Kelch-like protein 18 (KLHL18), Homo sapiens [O94889]

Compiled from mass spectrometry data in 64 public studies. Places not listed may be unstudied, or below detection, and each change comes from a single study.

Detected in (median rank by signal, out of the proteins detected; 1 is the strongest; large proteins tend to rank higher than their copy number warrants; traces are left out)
- 2-cell embryo; no. 1500 of 6100 (1 study)
- oocytes; no. 1300 of 1900 (1 study)
- blood; no. 1900 of 3400 (1 study)
- trophectoderm-like cells; no. 3400 of 8600 (1 study)
- iPSC-derived dopaminergic neurons; no. 3500 of 8800 (1 study)
- SUM159PT cells; no. 3000 of 6400 (1 study)
- skin organoid epidermis; no. 3200 of 7100 (1 study)
- skin; no. 2200 of 3400 (1 study)
- naive pluripotent stem cells; no. 2700 of 4300 (1 study)
- U2OS cells; no. 4200 of 8700 (3 studies, 3200 to 6900)
- Ramos cells; no. 3800 of 6800 (1 study)
- K562 cells; no. 4100 of 7600 (8 studies, middle half 3700 to 4400)
- germinal vesicle oocytes; no. 3800 of 6000 (1 study)
- MEG-01 cells; no. 4200 of 7300 (2 studies, 4000 to 4300)
- blastocyst; no. 3700 of 5800 (1 study)
- HEK293 cells; no. 4600 of 8700 (3 studies, 4500 to 5800)
- LP-1 cells; no. 4500 of 8100 (1 study)
- HUVEC; no. 4400 of 7300 (2 studies, 3400 to 5300)
- iPSC-derived macrophages; no. 5000 of 9100 (1 study)
- lung endothelial cells; no. 4800 of 8500 (1 study)
- brain endothelial cells; no. 4900 of 8500 (1 study)
- iPSC-derived endothelial cells; no. 4300 of 6700 (1 study)
- cardiac endothelial cells; no. 5000 of 8400 (1 study)
- aortic endothelial cells; no. 5100 of 8600 (1 study)
- H1299 cells; no. 4800 of 7500 (2 studies, 4600 to 4900)
- H460 cells; no. 4500 of 6500 (1 study)
- induced pluripotent stem cells; no. 5000 of 7800 (3 studies, 4700 to 6600)
- HEK293T cells; no. 5100 of 8000 (6 studies, 3900 to 6100)
- kidney tubular epithelial cells; no. 5600 of 9200 (1 study)
- RKO cells; no. 5000 of 7300 (1 study)
- JJN-3 cells; no. 5400 of 8400 (1 study)
- blood outgrowth endothelial cells; no. 5400 of 8300 (1 study)
- kidney endothelial cells; no. 5400 of 8500 (1 study)
- PC-3 cells; no. 5600 of 9000 (1 study)
- HT-29 cells; no. 5100 of 7500 (1 study)
- PSN1 cells; no. 5700 of 8900 (1 study)
- endothelial colony forming cells; no. 5500 of 8300 (1 study)
- OCI-Ly1 cells; no. 5500 of 7900 (1 study)
- OPM-2 cells; no. 5600 of 8100 (1 study)
- liver endothelial cells; no. 5700 of 8400 (1 study)

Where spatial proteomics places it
- cytosol, including cytoskeleton; HCC827 cells, U251 cells
- cytosol; HEK293 cells

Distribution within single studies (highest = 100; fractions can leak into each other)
- COG-LL-356h cells 100, CCRF-SB cells 90, Jurkat cells 83, NALM-6 cells 68, down to NALL-1 cells 27

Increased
- human A375 melanoma cells; CR-1-31-B (10 nM, 36 h) vs DMSO: 1.5× (n=4)
- BRAF-inhibitor-resistant human A375R melanoma cells selected with PLX4032; CR-1-31-B (10 nM, 36 h) vs DMSO: 1.7× (n=4)
- human HEK293T cells; MLN4924 (2 µM, 24 h) vs DMSO: 1.7× (n=3)
- human HT-1080 fibrosarcoma cells; elesclomol with CuCl2 vs vehicle (DMSO): 3.3× (n=3)
- human IMR90 lung fibroblasts; 8 uM Bortezomib (4 h) vs untreated, proliferative cells: 1.7× (n=4)

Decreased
- human HAP1 wild-type cells; IFNγ vs untreated: 2.6× (n=3)
- human HT29 colorectal cancer cells; PHD2 and GSTP1 double knockout vs control: 1.5× (n=3)
- proliferative early-passage human IMR90 lung fibroblasts; DMAG-17 (3 days) vs untreated: 1.5× (n=3)
- human hiPSC-derived Ngn2-induced neurons vs human hiPSCs; Ngn2-induced neurons (18 days) vs hiPSCs: 4.1× (n=2)
- H9 human embryonic stem cells differentiating into induced neurons by NGN2 induction; day 4 vs day 0 of neuronal differentiation: 1.3× (n=2)
- H9 human embryonic stem cells differentiating into induced neurons by NGN2 induction; day 6 vs day 0 of neuronal differentiation: 1.6× (n=2)
- H9 human embryonic stem cells differentiating into induced neurons by NGN2 induction; day 8 vs day 0 of neuronal differentiation: 1.8× (n=2)
- H9 human embryonic stem cells differentiating into induced neurons by NGN2 induction; day 10 vs day 0 of neuronal differentiation: 2× (n=2)
- H9 human embryonic stem cells differentiating into induced neurons by NGN2 induction; day 12 vs day 0 of neuronal differentiation: 2× (n=2)
- human MDA-MB-231 breast cancer cells; palbociclib (7 days) vs DMSO, serum-free medium for the last 24 h: 1.4× (n=3)
- human OCI-Ly8 diffuse large B cell lymphoma cells; DOT1L inhibitor plus EZH2 inhibitor vs DMSO: 2.3× (n=4)
- in vitro differentiated human SGBS adipocytes; 10 µM TBBPA vs DMSO (8 days): 1.9× (n=4)
- human naive pluripotent stem cells differentiated in 2D culture toward trophectoderm; 2% DMSO vs N2B27 medium without DMSO: 2.4×

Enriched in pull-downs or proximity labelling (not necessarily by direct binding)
- anti-FLAG pull-downs from human HEK293T cells; FLAG-USP19 pull-down vs FLAG-MXRA8 pull-down: 2.3× (n=4)
- streptavidin pull-downs of biotinylated proteins from human RKO cells expressing TurboID-TRIM52 vs streptavidin pull-downs of biotinylated proteins from human RKO cells expressing TurboID-EGFP; TurboID-TRIM52 pull-down vs TurboID-EGFP pull-down, both with epoxomicin: 5× (n=3)
- streptavidin pull-downs of APEX-biotinylated proteins from tetracycline-induced human U2OS cells under sodium arsenate stress; G3BP1-APEX vs NES-APEX pull-down, both with QUMA-1 and arsenate stress: 2.2× (n=4)

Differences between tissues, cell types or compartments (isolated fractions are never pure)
- Homo sapiens; HUVECs vs iPSCs: 2.2× higher (n=3)